# Bos taurus SAMM50 – Sorting and assembly machinery component 50 homolog

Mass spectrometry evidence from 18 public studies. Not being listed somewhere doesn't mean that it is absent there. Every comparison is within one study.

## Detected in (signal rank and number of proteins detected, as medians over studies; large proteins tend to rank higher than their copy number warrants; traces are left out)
4-6 cell embryo — #210 of 1600 (1 study)
embryo — #220 of 1700 (1 study)
8-12 cell embryo — #240 of 1600 (1 study)
blastocyst — #400 of 2200 (2 studies)
myoblasts — #670 of 4800 (1 study)
arcuate nucleus — #670 of 4300 (1 study)
sperm — #580 of 1700 (3 studies, 350 to 770)
kidney — #1100 of 5200 (1 study)
rumen epithelium — #820 of 3000 (1 study)
endometrial epithelial cells — #620 of 1700 (1 study)
cumulus cells — #740 of 2100 (1 study)
anterior pituitary — #1400 of 3800 (1 study)
granulosa cells — #1500 of 4100 (1 study)
MDBK cells (Bos taurus with Caprine alphaherpesvirus 1) — #1700 of 3100 (1 study)
MDBK cells — #1700 of 3100 (1 study)
testis — #2200 of 4400 (1 study)

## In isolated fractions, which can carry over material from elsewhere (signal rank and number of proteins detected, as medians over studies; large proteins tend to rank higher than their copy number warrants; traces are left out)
heart, mitochondria — #150 of 3500 (1 study)

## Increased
pregnancy month 1-2 vs estrous cycle day 8-12, in corpus luteum of German Fleckvieh dairy cows: 2.9× (n=8)
conventional differentiation medium vs undifferentiated myoblasts in myoblast medium, in primary bovine myoblast lines derived from skeletal muscle and expanded in culture: 1.5× (n=2)

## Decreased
pregnancy month >7 vs month 1-2, in corpus luteum of German Fleckvieh dairy cows: 1.9× (n=8)